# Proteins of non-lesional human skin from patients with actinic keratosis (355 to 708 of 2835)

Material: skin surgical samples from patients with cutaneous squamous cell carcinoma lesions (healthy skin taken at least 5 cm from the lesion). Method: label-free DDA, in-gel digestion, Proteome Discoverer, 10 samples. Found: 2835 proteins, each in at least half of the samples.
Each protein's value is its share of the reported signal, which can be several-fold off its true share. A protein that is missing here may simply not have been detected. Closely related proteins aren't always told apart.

| gene | accession | share (%) | detected in |
| --- | --- | --- | --- |
| RPL12 | P30050 | 0.026 | 10/10 |
| APRT | P07741 | 0.025 | 10/10 |
| DLST | P36957 | 0.025 | 10/10 |
| BLMH | Q13867 | 0.025 | 10/10 |
| CA2 | P00918 | 0.025 | 10/10 |
| BLVRB | P30043 | 0.025 | 10/10 |
| SND1 | Q7KZF4 | 0.025 | 10/10 |
| NAMPT | A0A7P0T9I9 | 0.025 | 10/10 |
| TTR | A0A087WT59 | 0.025 | 10/10 |
| SERPINF1 | P36955 | 0.025 | 10/10 |
| DDAH2 | O95865 | 0.025 | 10/10 |
| RAB7A | P51149 | 0.025 | 10/10 |
| HNRNPM | A0A087X0X3 | 0.025 | 10/10 |
| CSNK1A1 | U3KPX3 | 0.025 | 10/10 |
| EEF1D | P29692 | 0.024 | 10/10 |
| CCT4 | P50991 | 0.024 | 10/10 |
| AEBP1 | Q8IUX7 | 0.024 | 10/10 |
| PSMC2 | P35998 | 0.024 | 10/10 |
| ST13 | P50502 | 0.024 | 10/10 |
| B4E1Z4 | B4E1Z4 | 0.024 | 10/10 |
| PSMA6 | P60900 | 0.024 | 10/10 |
| AMBP | P02760 | 0.024 | 10/10 |
| TGM3 | Q08188 | 0.024 | 10/10 |
| HNRNPA3 | P51991 | 0.024 | 10/10 |
| ERAP1 | Q9NZ08 | 0.024 | 10/10 |
| PPP2R1A | P30153 | 0.024 | 10/10 |
| KRT6B | P04259 | 0.024 | 10/10 |
| CCT7 | Q99832 | 0.024 | 10/10 |
| RPS14 | A0A2R8Y811 | 0.024 | 10/10 |
| TUBB4B | P68371 | 0.023 | 10/10 |
| RBMX | H3BT71 | 0.023 | 10/10 |
| PRDX3 | P30048 | 0.023 | 10/10 |
| IDE | P14735 | 0.023 | 10/10 |
| PDIA6 | Q15084 | 0.023 | 10/10 |
| PSMA7 | O14818 | 0.023 | 10/10 |
| CCT2 | P78371 | 0.023 | 10/10 |
| RPL13A | P40429 | 0.023 | 10/10 |
| SEPTIN2 | Q15019 | 0.023 | 10/10 |
| PCBP1 | Q15365 | 0.023 | 10/10 |
| PSMD2 | Q13200 | 0.022 | 10/10 |
| DOCK2 | Q92608 | 0.022 | 10/10 |
| RPL27 | P61353 | 0.022 | 10/10 |
| PABPC1 | H0YAR2 | 0.022 | 10/10 |
| ILF3 | Q12906 | 0.022 | 10/10 |
| SERPINB12 | Q96P63 | 0.022 | 10/10 |
| COX4I1 | P13073 | 0.022 | 10/10 |
| ALDOC | P09972 | 0.022 | 10/10 |
| PLIN3 | O60664 | 0.022 | 10/10 |
| LTA4H | P09960 | 0.022 | 10/10 |
| GSTO1 | P78417 | 0.022 | 9/10 |
| PKP3 | Q9Y446 | 0.022 | 10/10 |
| ARG1 | P05089 | 0.022 | 10/10 |
| NAGK | Q9UJ70 | 0.022 | 10/10 |
| PRKCSH | K7ELL7 | 0.022 | 10/10 |
| PSMD11 | O00231 | 0.021 | 10/10 |
| SLC25A11 | Q02978 | 0.021 | 10/10 |
| DPYSL3 | Q14195 | 0.021 | 10/10 |
| FH | P07954 | 0.021 | 10/10 |
| NSF | P46459 | 0.021 | 10/10 |
| RRBP1 | A0A087WVV2 | 0.021 | 10/10 |
| ATIC | P31939 | 0.021 | 10/10 |
| HSPA4 | P34932 | 0.021 | 10/10 |
| RPL27A | E9PLL6 | 0.021 | 10/10 |
| ECH1 | Q13011 | 0.021 | 10/10 |
| PICALM | Q13492 | 0.021 | 10/10 |
| ILF2 | B4DY09 | 0.021 | 10/10 |
| RPL23A | K7EJV9 | 0.021 | 10/10 |
| PLIN4 | A0A0J9YXN7 | 0.021 | 10/10 |
| EIF3A | Q14152 | 0.02 | 10/10 |
| DARS1 | P14868 | 0.02 | 10/10 |
| RPL11 | Q5VVC8 | 0.02 | 10/10 |
| ME1 | P48163 | 0.02 | 10/10 |
| CTNNA1 | P35221 | 0.02 | 10/10 |
| SDHA | P31040 | 0.02 | 10/10 |
| ATP2A2 | P16615 | 0.02 | 10/10 |
| ANXA7 | P20073 | 0.02 | 10/10 |
| CKMT1A | P12532 | 0.02 | 10/10 |
| RPS6 | P62753 | 0.02 | 10/10 |
| SERPINB1 | P30740 | 0.02 | 10/10 |
| S100A6 | P06703 | 0.02 | 10/10 |
| TECR | Q9NZ01 | 0.019 | 10/10 |
| RUVBL2 | Q9Y230 | 0.019 | 10/10 |
| KPNB1 | Q14974 | 0.019 | 10/10 |
| SERPING1 | A0A7I2V2D2 | 0.019 | 10/10 |
| HNRNPD | H0Y8G5 | 0.019 | 10/10 |
| HADH | Q16836 | 0.019 | 10/10 |
| DBI | P07108 | 0.019 | 10/10 |
| ACTR2 | P61160 | 0.019 | 10/10 |
| RPS20 | A0A7P0S5H5 | 0.019 | 10/10 |
| DLD | P09622 | 0.019 | 10/10 |
| RPL15 | E7EQV9 | 0.019 | 10/10 |
| NME1-NME2 | Q32Q12 | 0.019 | 10/10 |
| ETFB | P38117 | 0.019 | 10/10 |
| PLIN1 | O60240 | 0.019 | 10/10 |
| MYLK | Q15746 | 0.019 | 10/10 |
| MACROH2A1 | O75367 | 0.019 | 10/10 |
| CD9 | A0A7I2V3T0 | 0.018 | 10/10 |
| CTNND1 | C9JZR2 | 0.018 | 10/10 |
| ATP6V1A | P38606 | 0.018 | 10/10 |
| CAV1 | Q03135 | 0.018 | 10/10 |
| MGST1 | P10620 | 0.018 | 10/10 |
| GPD1 | P21695 | 0.018 | 10/10 |
| GCN1 | Q92616 | 0.018 | 10/10 |
| PGM2 | Q96G03 | 0.018 | 10/10 |
| EIF4A3 | P38919 | 0.018 | 10/10 |
| HNRNPL | A0A3B3ITJ4 | 0.018 | 10/10 |
| TCP1 | P17987 | 0.018 | 10/10 |
| RPN2 | P04844 | 0.018 | 10/10 |
| RPS12 | P25398 | 0.018 | 10/10 |
| PSMA5 | P28066 | 0.018 | 10/10 |
| ACTA2 | P62736 | 0.018 | 10/10 |
| KNG1 | P01042 | 0.018 | 10/10 |
| GOT1 | P17174 | 0.018 | 10/10 |
| ITGB1 | E7EUI6 | 0.018 | 10/10 |
| SYNCRIP | A0A7I2YQN2 | 0.017 | 10/10 |
| FLNC | Q14315 | 0.017 | 10/10 |
| FABP4 | P15090 | 0.017 | 10/10 |
| GM2A | P17900 | 0.017 | 10/10 |
| CYCS | C9JFR7 | 0.017 | 10/10 |
| CAPN2 | P17655 | 0.017 | 10/10 |
| ANXA11 | P50995 | 0.017 | 10/10 |
| HSD17B4 | P51659 | 0.017 | 10/10 |
| SQOR | Q9Y6N5 | 0.017 | 10/10 |
| USP5 | P45974 | 0.017 | 10/10 |
| ACTB | P60709 | 0.017 | 10/10 |
| SAMHD1 | Q9Y3Z3 | 0.017 | 10/10 |
| GLOD4 | F6TLX2 | 0.017 | 10/10 |
| KRT18 | P05783 | 0.017 | 10/10 |
| ANXA3 | P12429 | 0.017 | 10/10 |
| A1BG | P04217 | 0.017 | 10/10 |
| EIF3C | Q99613 | 0.017 | 10/10 |
| CORO1A | P31146 | 0.017 | 10/10 |
| KTN1 | Q86UP2 | 0.017 | 10/10 |
| CAPZA1 | P52907 | 0.016 | 10/10 |
| CSRP1 | P21291 | 0.016 | 10/10 |
| HP1BP3 | Q5SSJ5 | 0.016 | 10/10 |
| ECHS1 | P30084 | 0.016 | 10/10 |
| H2BC21 | Q16778 | 0.016 | 10/10 |
| THBS1 | P07996 | 0.016 | 10/10 |
| H2AZ2 | Q71UI9 | 0.016 | 10/10 |
| IVL | P07476 | 0.016 | 10/10 |
| OGDH | Q02218 | 0.016 | 10/10 |
| LTF | E7EQB2 | 0.016 | 10/10 |
| PSMD3 | O43242 | 0.016 | 10/10 |
| CS | O75390 | 0.016 | 10/10 |
| CALML5 | Q9NZT1 | 0.016 | 10/10 |
| ACAD9 | Q9H9W4 | 0.016 | 10/10 |
| DDX19B | Q9UMR2 | 0.016 | 10/10 |
| SARS1 | Q5T5C7 | 0.016 | 10/10 |
| RPS5 | M0R0R2 | 0.016 | 10/10 |
| SLC4A1 | P02730 | 0.016 | 10/10 |
| PPM1G | O15355 | 0.016 | 10/10 |
| SEPTIN9 | Q9UHD8 | 0.016 | 10/10 |
| EEF1B2 | P24534 | 0.016 | 10/10 |
| GNAI2 | P04899 | 0.016 | 10/10 |
| VDAC3 | Q9Y277 | 0.016 | 10/10 |
| PDHA1 | P08559 | 0.016 | 10/10 |
| ARHGDIB | P52566 | 0.016 | 10/10 |
| STOM | P27105 | 0.016 | 10/10 |
| RAB14 | P61106 | 0.016 | 10/10 |
| AHSG | P02765 | 0.015 | 10/10 |
| NSUN2 | Q08J23 | 0.015 | 10/10 |
| LAMC1 | P11047 | 0.015 | 10/10 |
| RPS7 | P62081 | 0.015 | 10/10 |
| STAT1 | P42224 | 0.015 | 10/10 |
| HNRNPUL2-BSCL2 | H3BQZ7 | 0.015 | 10/10 |
| RPL22 | K7EMH1 | 0.015 | 10/10 |
| GSDMA | Q96QA5 | 0.015 | 10/10 |
| HIBCH | Q6NVY1 | 0.015 | 10/10 |
| GLO1 | Q04760 | 0.015 | 10/10 |
| METTL7A | F8VQX6 | 0.015 | 10/10 |
| ARPC3 | O15145 | 0.015 | 10/10 |
| CCT5 | E7ENZ3 | 0.015 | 10/10 |
| SET | Q01105 | 0.015 | 10/10 |
| CSE1L | P55060 | 0.015 | 10/10 |
| PSMD13 | Q9UNM6 | 0.015 | 10/10 |
| APOH | P02749 | 0.015 | 10/10 |
| AK3 | Q9UIJ7 | 0.015 | 10/10 |
| PTBP1 | A6NLN1 | 0.015 | 10/10 |
| HSD17B10 | Q99714 | 0.015 | 10/10 |
| SF3B3 | Q15393 | 0.015 | 10/10 |
| IGHV3OR16-9 | A0A0B4J2B5 | 0.015 | 10/10 |
| WARS1 | P23381 | 0.015 | 10/10 |
| S100A7 | P31151 | 0.015 | 10/10 |
| UGGT1 | Q9NYU2 | 0.015 | 10/10 |
| PDCD4 | Q53EL6 | 0.014 | 10/10 |
| FBLN1 | P23142 | 0.014 | 10/10 |
| LXN | Q9BS40 | 0.014 | 10/10 |
| ARHGAP1 | Q07960 | 0.014 | 10/10 |
| PSMA3 | P25788 | 0.014 | 10/10 |
| SUCLG2 | Q96I99 | 0.014 | 10/10 |
| DSTN | P60981 | 0.014 | 10/10 |
| H3-7 | Q5TEC6 | 0.014 | 10/10 |
| COL18A1 | P39060 | 0.014 | 10/10 |
| FABP7 | O15540 | 0.014 | 10/10 |
| FHL1 | Q5JXI8 | 0.014 | 10/10 |
| EIF3E | A0A7I2V2H9 | 0.014 | 10/10 |
| BCAP31 | P51572 | 0.014 | 10/10 |
| SPTBN2 | O15020 | 0.014 | 10/10 |
| PSMD5 | Q16401 | 0.014 | 10/10 |
| XPO1 | O14980 | 0.014 | 10/10 |
| RPL23 | P62829 | 0.014 | 10/10 |
| UBE2N | P61088 | 0.014 | 10/10 |
| RPL26 | P61254 | 0.014 | 10/10 |
| CD59 | A0A2U3TZL5 | 0.014 | 10/10 |
| RAD23B | P54727 | 0.014 | 10/10 |
| ATP5PB | P24539 | 0.014 | 10/10 |
| ALDH3A1 | P30838 | 0.014 | 10/10 |
| PPA1 | Q15181 | 0.014 | 10/10 |
| DSG3 | P32926 | 0.014 | 10/10 |
| TCHH | Q07283 | 0.014 | 10/10 |
| SYNM | O15061 | 0.014 | 10/10 |
| VARS1 | P26640 | 0.014 | 10/10 |
| H1-0 | P07305 | 0.014 | 10/10 |
| PGLS | O95336 | 0.014 | 10/10 |
| ARPC1B | O15143 | 0.014 | 10/10 |
| HNRNPR | O43390 | 0.014 | 10/10 |
| CAVIN1 | Q6NZI2 | 0.014 | 10/10 |
| AK2 | P54819 | 0.014 | 10/10 |
| TXNDC5 | Q8NBS9 | 0.014 | 10/10 |
| IGHG3 | P01860 | 0.014 | 10/10 |
| RPL18A | M0R3D6 | 0.014 | 10/10 |
| ACAT2 | Q9BWD1 | 0.014 | 10/10 |
| KCTD12 | Q96CX2 | 0.014 | 10/10 |
| PTGFRN | Q9P2B2 | 0.014 | 10/10 |
| COASY | Q13057 | 0.014 | 10/10 |
| IARS1 | P41252 | 0.013 | 10/10 |
| S100A4 | P26447 | 0.013 | 10/10 |
| PAICS | E9PBS1 | 0.013 | 10/10 |
| NDUFA9 | Q16795 | 0.013 | 10/10 |
| PSMB1 | P20618 | 0.013 | 10/10 |
| PGRMC1 | O00264 | 0.013 | 10/10 |
| PML | P29590 | 0.013 | 10/10 |
| PSMA4 | H0YL69 | 0.013 | 10/10 |
| NDUFV1 | G3V0I5 | 0.013 | 10/10 |
| SLC12A2 | P55011 | 0.013 | 10/10 |
| CRYZ | Q08257 | 0.013 | 10/10 |
| MYO1D | O94832 | 0.013 | 10/10 |
| RPS23 | P62266 | 0.013 | 10/10 |
| RNPEP | Q9H4A4 | 0.013 | 10/10 |
| ITIH2 | P19823 | 0.013 | 10/10 |
| RPL30 | E5RI99 | 0.013 | 10/10 |
| ASS1 | P00966 | 0.013 | 10/10 |
| CRAT | P43155 | 0.013 | 10/10 |
| PDHB | P11177 | 0.013 | 10/10 |
| EPRS1 | P07814 | 0.013 | 10/10 |
| HAL | P42357 | 0.013 | 10/10 |
| SERPINH1 | P50454 | 0.013 | 10/10 |
| EFEMP1 | Q12805 | 0.013 | 10/10 |
| COX5B | P10606 | 0.013 | 10/10 |
| RPL14 | P50914 | 0.013 | 10/10 |
| APEH | P13798 | 0.012 | 10/10 |
| H1-5 | P16401 | 0.012 | 10/10 |
| PGAM5 | Q96HS1 | 0.012 | 10/10 |
| EIF3L | Q9Y262 | 0.012 | 10/10 |
| MYH10 | P35580 | 0.012 | 10/10 |
| EIF4G1 | E7EX73 | 0.012 | 10/10 |
| HNRNPAB | D6RBZ0 | 0.012 | 10/10 |
| IGHV3OR16-12 | A0A075B7B8 | 0.012 | 10/10 |
| SORD | Q00796 | 0.012 | 10/10 |
| C5 | P01031 | 0.012 | 10/10 |
| PGM5 | Q15124 | 0.012 | 10/10 |
| RPL31 | B7Z4C8 | 0.012 | 10/10 |
| RARS1 | P54136 | 0.012 | 10/10 |
| RAB2A | P61019 | 0.012 | 10/10 |
| FUBP3 | Q96I24 | 0.012 | 10/10 |
| CAPZA2 | P47755 | 0.012 | 10/10 |
| GRHPR | Q9UBQ7 | 0.012 | 10/10 |
| A0A096LPI6 | A0A096LPI6 | 0.012 | 10/10 |
| LAMP1 | P11279 | 0.012 | 10/10 |
| LAMP2 | P13473 | 0.012 | 10/10 |
| TMEM43 | Q9BTV4 | 0.012 | 10/10 |
| SEPTIN7 | Q16181 | 0.012 | 10/10 |
| PYCARD | Q9ULZ3 | 0.012 | 10/10 |
| MACF1 | H3BPE1 | 0.012 | 10/10 |
| ASPH | Q12797 | 0.012 | 10/10 |
| PFKL | P17858 | 0.012 | 10/10 |
| GSTT1 | P30711 | 0.012 | 10/10 |
| SUCLG1 | P53597 | 0.012 | 10/10 |
| TPP1 | O14773 | 0.012 | 10/10 |
| CYB5R1 | Q9UHQ9 | 0.012 | 10/10 |
| NARS1 | O43776 | 0.012 | 10/10 |
| CD109 | Q6YHK3 | 0.012 | 10/10 |
| PM20D1 | Q6GTS8 | 0.012 | 9/10 |
| ATL3 | Q6DD88 | 0.012 | 10/10 |
| CST6 | Q15828 | 0.012 | 10/10 |
| GPNMB | A0A3B3ISS6 | 0.012 | 10/10 |
| SLC25A1 | P53007 | 0.012 | 10/10 |
| SSB | P05455 | 0.012 | 10/10 |
| CTSB | P07858 | 0.012 | 10/10 |
| NAPA | P54920 | 0.012 | 10/10 |
| TACSTD2 | P09758 | 0.011 | 10/10 |
| PEPD | P12955 | 0.011 | 10/10 |
| NIBAN2 | Q96TA1 | 0.011 | 10/10 |
| NDUFS2 | O75306 | 0.011 | 10/10 |
| KRT78 | Q8N1N4 | 0.011 | 10/10 |
| PSMC4 | P43686 | 0.011 | 10/10 |
| ANP32B | Q92688 | 0.011 | 10/10 |
| DLAT | A0A7P0TBE2 | 0.011 | 10/10 |
| DHCR7 | Q9UBM7 | 0.011 | 10/10 |
| PRDX4 | Q13162 | 0.011 | 10/10 |
| CRYAB | P02511 | 0.011 | 10/10 |
| STAT3 | P40763 | 0.011 | 10/10 |
| GNB2 | P62879 | 0.011 | 10/10 |
| CYC1 | P08574 | 0.011 | 10/10 |
| PCYOX1 | Q9UHG3 | 0.011 | 10/10 |
| PSME2 | A0A087X1Z3 | 0.011 | 10/10 |
| SFXN3 | Q9BWM7 | 0.011 | 10/10 |
| CMPK1 | P30085 | 0.011 | 10/10 |
| RUVBL1 | Q9Y265 | 0.011 | 10/10 |
| USO1 | O60763 | 0.011 | 10/10 |
| PYGL | P06737 | 0.011 | 10/10 |
| ETFA | P13804 | 0.011 | 10/10 |
| C1QC | P02747 | 0.011 | 10/10 |
| NAPRT | Q6XQN6 | 0.011 | 10/10 |
| PNP | P00491 | 0.011 | 10/10 |
| TRIM28 | Q13263 | 0.011 | 10/10 |
| DDX1 | A0A7I2V4F0 | 0.011 | 10/10 |
| FBLN2 | P98095 | 0.011 | 10/10 |
| SRSF1 | J3KTL2 | 0.011 | 10/10 |
| QARS1 | P47897 | 0.011 | 10/10 |
| IMPDH2 | A0A7I2YQK5 | 0.011 | 10/10 |
| RPS19 | P39019 | 0.011 | 10/10 |
| DSC1 | Q08554 | 0.011 | 10/10 |
| UQCRFS1 | P47985 | 0.011 | 10/10 |
| IQGAP2 | Q13576 | 0.011 | 10/10 |
| DNM1L | O00429 | 0.011 | 10/10 |
| DHCR24 | A0A0A0MTI1 | 0.011 | 10/10 |
| RPL17 | J3KRX5 | 0.011 | 10/10 |
| YWHAG | P61981 | 0.011 | 10/10 |
| GSS | P48637 | 0.011 | 10/10 |
| PSMC5 | P62195 | 0.011 | 10/10 |
| RSU1 | Q15404 | 0.01 | 10/10 |
| KRT80 | Q6KB66 | 0.01 | 10/10 |
| MT-CO2 | P00403 | 0.01 | 10/10 |
| TSN | Q15631 | 0.01 | 10/10 |
| ESD | U3KQT1 | 0.01 | 10/10 |
| SERPINB6 | P35237 | 0.01 | 10/10 |
| ATP1B3 | P54709 | 0.01 | 10/10 |
| SDHB | P21912 | 0.01 | 10/10 |
| C1QBP | Q07021 | 0.01 | 10/10 |
| DDOST | P39656 | 0.01 | 10/10 |
| PRKAR2A | P13861 | 0.01 | 10/10 |
| ITIH4 | B7ZKJ8 | 0.01 | 10/10 |
| MAPK1 | P28482 | 0.01 | 10/10 |
| RPL10 | P27635 | 0.01 | 10/10 |
| NNT | Q13423 | 0.01 | 10/10 |
| ABCA8 | O94911 | 0.01 | 10/10 |
| SCP2 | P22307 | 0.01 | 10/10 |
| FLG2 | Q5D862 | 0.0099 | 10/10 |
| SHMT2 | P34897 | 0.0099 | 10/10 |
| RPS10 | P46783 | 0.0099 | 10/10 |
| TMED10 | P49755 | 0.0099 | 10/10 |
| SLC25A12 | O75746 | 0.0099 | 10/10 |